PPP1R14D, Protein phosphatase 1 regulatory subunit 14D in Homo sapiens

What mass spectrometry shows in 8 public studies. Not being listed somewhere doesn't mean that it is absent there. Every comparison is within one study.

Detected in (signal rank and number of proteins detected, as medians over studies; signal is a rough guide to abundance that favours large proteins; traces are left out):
jejunal enterocytes — rank 1800 of 6200 (1 study)
intestinal organoid monolayers (Homo sapiens with microbial community) — rank 2400 of 6300 (1 study)
jejunal mucosa — rank 2600 of 6400 (1 study)
intestinal epithelial cell monolayers — rank 3300 of 5500 (1 study)
LS1034 cells — rank 4300 of 7900 (1 study)
NCI-H660 cells — rank 6500 of 9500 (1 study)

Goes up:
2D monolayer vs 3D enteroid, both in organoid growth medium [human enteroid-derived intestinal epithelial cell monolayers vs human 3D intestinal enteroids]: quantified only in 2D OGM (n=3)

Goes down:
gefitinib-resistant HCC827/GR vs parental HCC827 [human HCC827 lung adenocarcinoma cells]: quantified only in HCC827 parental (n=3)
squamous cell carcinoma vs adenocarcinoma [early-stage non-small cell lung cancer tumours]: 3.2× (n=32)
compound T (48 h) vs DMSO [human NCI-H660 cells]: 1.6× (n=3)

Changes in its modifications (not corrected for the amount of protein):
S141 phosphorylation (Q9NXH3): MRTX1257 (24 h) vs DMSO [human SW837 colorectal cancer cells]: 1.4× higher (n=4)
S141 phosphorylation (Q9NXH3): MRTX1257 (72 h) vs DMSO [human SW837 colorectal cancer cells]: 2× higher (n=4)